**Arabidopsis thaliana T22P22_200, At5g11810**

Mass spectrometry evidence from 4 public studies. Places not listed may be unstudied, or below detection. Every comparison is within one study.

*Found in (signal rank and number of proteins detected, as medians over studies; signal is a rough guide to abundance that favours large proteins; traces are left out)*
- seed; rank 1400 of 7800 (1 study)
- seedling; rank 4100 of 6800 (1 study)

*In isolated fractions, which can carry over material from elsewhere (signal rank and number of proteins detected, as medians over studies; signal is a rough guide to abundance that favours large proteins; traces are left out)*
- cell suspension culture, soluble fraction; rank 290 of 6000 (1 study)
- seed, monosomes; rank 1100 of 6300 (1 study)

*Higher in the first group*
- seeds of Arabidopsis thaliana accession Cvi-0 vs seeds of Arabidopsis thaliana accession Col-0; Cvi-0 vs Col-0, imbibed seeds, monosomal fraction: 2.6-fold (n=3)
- seeds of Arabidopsis thaliana accession Cvi-0 vs seeds of Arabidopsis thaliana accession Col-0; Cvi-0 vs Col-0, imbibed seeds, polysomal fraction: 2.7-fold (n=3)